Deaminated glutathione amidase, chloroplastic/cytosolic (NLP2), Arabidopsis thaliana

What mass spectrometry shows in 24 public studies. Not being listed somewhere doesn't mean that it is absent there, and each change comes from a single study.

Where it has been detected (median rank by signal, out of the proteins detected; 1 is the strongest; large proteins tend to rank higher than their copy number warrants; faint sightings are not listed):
• seed [rank 1100 of 7800 (1 study)]
• cell suspension culture [rank 1800 of 4800 (1 study)]
• root [rank 2200 of 7100 (4 studies, 1600 to 3800)]
• cultured cells [rank 2000 of 5100 (2 studies, 1500 to 2400)]
• shoot [rank 2700 of 6000 (3 studies, 2100 to 2800)]
• dry seed [rank 1900 of 2800 (1 study)]
• leaf [rank 2100 of 3700 (3 studies, 1600 to 2500)]
• seedling [rank 2800 of 5800 (7 studies, 2000 to 3700)]
• leaf epidermis [rank 2300 of 3700 (1 study)]
• whole plant [rank 3000 of 4800 (2 studies, 2800 to 3100)]

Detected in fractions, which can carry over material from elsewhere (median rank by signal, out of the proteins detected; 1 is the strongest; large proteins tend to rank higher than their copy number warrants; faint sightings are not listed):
• leaf, soluble fraction [rank 140 of 790 (1 study)]
• cell suspension culture, soluble fraction [rank 1800 of 6000 (1 study)]

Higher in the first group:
• imbibed (48 h) vs after-ripened seeds, monosomal fraction, in seeds of Arabidopsis thaliana accession Cvi-0: 2.6× (n=3)
• Cvi-0 vs Col-0, imbibed seeds, monosomal fraction, in seeds of Arabidopsis thaliana accession Cvi-0 vs seeds of Arabidopsis thaliana accession Col-0: 2.7× (n=3)
• carbon starvation vs control with carbon, in Arabidopsis thaliana Col-0 plants: 1.6× (n=4)
• nitrogen starvation vs control with nitrogen, in Arabidopsis thaliana Col-0 plants: 1.9× (n=4)
• nitrogen starvation vs control with nitrogen, in atg5 knockout, in Arabidopsis thaliana plants: 1.6× (n=4)
• nitrogen starvation vs control with nitrogen, in atg7 knockout, in Arabidopsis thaliana plants: 1.8× (n=4)
• nitrogen starvation vs control with nitrogen, in atg8 nine-gene mutant, in Arabidopsis thaliana plants: 1.6× (n=4)

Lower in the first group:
• proUBQ10::sfGFP-MfnG (OMY-producing) vs wild type, in shoots of 14-day-old Arabidopsis thaliana seedlings grown on MS Gelzan plates: 1.5× (n=3)